Apoa1 (Apolipoprotein A-I), Rattus norvegicus

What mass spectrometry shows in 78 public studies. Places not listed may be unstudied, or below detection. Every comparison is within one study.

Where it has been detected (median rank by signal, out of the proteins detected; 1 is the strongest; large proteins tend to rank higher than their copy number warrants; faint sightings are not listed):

blood; rank 52 of 1400 (1 study)
cochlea; rank 68 of 2000 (1 study)
ovary; rank 77 of 2400 (1 study)
blood plasma; rank 24 of 230 (3 studies, 6 to 28)
right atrium; rank 130 of 5700 (1 study)
left atrium; rank 140 of 5600 (1 study)
lung; rank 140 of 5100 (3 studies, 120 to 390)
primitive heart tube; rank 180 of 7100 (1 study)
cerebrospinal fluid; rank 74 of 730 (2 studies, 36 to 110)
heart primordium; rank 240 of 7200 (1 study)
skin; rank 90 of 780 (1 study)
left ventricle; rank 250 of 5400 (1 study)
heart ventricle; rank 160 of 2100 (1 study)
visual cortex; rank 180 of 1900 (1 study)
heart left ventricle; rank 270 of 3300 (5 studies, 180 to 560)
right ventricle; rank 270 of 3200 (2 studies, 210 to 330)
heart; rank 260 of 2100 (13 studies, middle half 200 to 340)
spleen; rank 300 of 2600 (1 study)
liver; rank 350 of 3300 (13 studies, middle half 310 to 570)
testis; rank 340 of 3000 (4 studies, 260 to 1300)
liver microtissues; rank 230 of 880 (1 study)
neurointermediate lobe of pituitary; rank 740 of 7400 (2 studies, 590 to 890)
bronchoalveolar lavage fluid; rank 190 of 470 (1 study)
glomerulus; rank 700 of 6200 (1 study)
thymus; rank 610 of 3800 (1 study)
skeletal muscle; rank 500 of 2600 (2 studies, 320 to 680)
muscle; rank 380 of 1400 (1 study)
prostate; rank 640 of 3900 (1 study)
kidney; rank 750 of 4000 (6 studies, 430 to 1300)
submandibular gland; rank 850 of 4700 (1 study)
trigeminal ganglion; rank 910 of 4800 (1 study)
colon; rank 580 of 1800 (1 study)
kidney tubules; rank 1100 of 5900 (1 study)
biotube graft; rank 640 of 1600 (1 study)
periodontal ligament; rank 400 of 600 (1 study)
brain; rank 990 of 3200 (7 studies, 560 to 3800)
nucleus accumbens; rank 1600 of 5900 (2 studies, 1100 to 2000)
plantaris muscle; rank 690 of 1100 (1 study)
hippocampus; rank 1600 of 4400 (5 studies, 1300 to 2500)
primary hepatocytes; rank 1200 of 2200 (1 study)
medial prefrontal cortex; rank 1800 of 4500 (1 study)
cerebellum molecular layer; rank 2000 of 5100 (1 study)
cerebellar white matter; rank 2100 of 4900 (1 study)
spinal cord; rank 2600 of 5500 (4 studies, 580 to 4100)
lateral septum; rank 2200 of 3800 (1 study)
frontal cortex; rank 2800 of 5800 (2 studies, 2500 to 3100)

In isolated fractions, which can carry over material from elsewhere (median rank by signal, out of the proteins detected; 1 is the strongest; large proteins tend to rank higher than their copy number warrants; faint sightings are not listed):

BxPC-3 cells, extracellular vesicles (Homo sapiens with Rattus norvegicus); rank 19 of 960 (1 study)
blood plasma, depleted of abundant proteins; rank 23 of 270 (3 studies, 9 to 28)
primary hepatocytes, culture medium; rank 48 of 720 (1 study)
right ventricle, mitochondria; rank 510 of 2500 (1 study)
liver, microsomes; rank 1000 of 5400 (1 study)

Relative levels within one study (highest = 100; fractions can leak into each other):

heart 100, lung 47, liver 34, testis 25, down to brain 5
lung 100, skeletal muscle 21, kidney 18, testis 9
liver 100, testis 70, kidney 61, brain 36

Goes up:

ZSF1 obese (HFpEF) vs ZSF1 lean, in heart tissue of about 20-week-old ZSF1 rats fed a Purina diet: 3.4x (n=3)
4 h after 13.5 min ischemia-reperfusion vs early time point, without preconditioning, in left ventricular myocardium of adult male Sprague-Dawley rats: 1.9x (n=8)
pregnancy (day 18 of gestation) vs non-pregnant, in liver of adult female Wistar rats: 1.7x (n=7)
ZSF1 obese HFpEF vs WKY control, in liver of rats: 3.5x (n=5)
3 h after oleic acid vs before treatment, in lung tissue of rats: 6.3x (n=3)
6 h after oleic acid vs before treatment, in lung tissue of rats: 4.7x (n=3)
cryoapplication spinal cord injury site vs intact (15 h), in spinal cord of adult Sprague-Dawley rats: 4.1x (n=2)

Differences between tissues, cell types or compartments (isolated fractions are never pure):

brain vs liver, in Rattus norvegicus: 2.9x lower (n=3)
kidney vs lung, in Rattus norvegicus: 2.4x lower (n=8, technical repeats)
liver vs brain, in Rattus norvegicus: 6.5x higher (n=8, technical repeats)
lung vs kidney, in Rattus norvegicus: 5.3x higher (n=4)
skeletal muscle vs liver, both fresh frozen, in Rattus norvegicus: 3.1x lower (n=4)
skeletal muscle vs heart, in Rattus norvegicus: 3.4x lower (n=8, technical repeats)
testis vs liver, both fresh frozen, in Rattus norvegicus: 2.4x lower (n=4)
testis vs kidney, in Rattus norvegicus: 1.8x lower (n=4)